## Drosophila melanogaster Dmel\CG1213, GH17672p

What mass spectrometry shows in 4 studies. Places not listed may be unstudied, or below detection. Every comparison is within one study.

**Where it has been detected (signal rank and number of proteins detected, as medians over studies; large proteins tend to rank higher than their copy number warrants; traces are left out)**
• head [rank 1400 of 5100 (2 studies, 1100 to 1700)]
• female reproductive tract [rank 1000 of 1700 (1 study)]

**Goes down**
• P. entomophila infection (16 h) vs uninfected, in dissected guts of adult male Drosophila melanogaster: 1.8-fold (n=5)
• P. entomophila infection (16 h) vs uninfected, in dissected guts of adult female Drosophila melanogaster: 2.1-fold (n=5)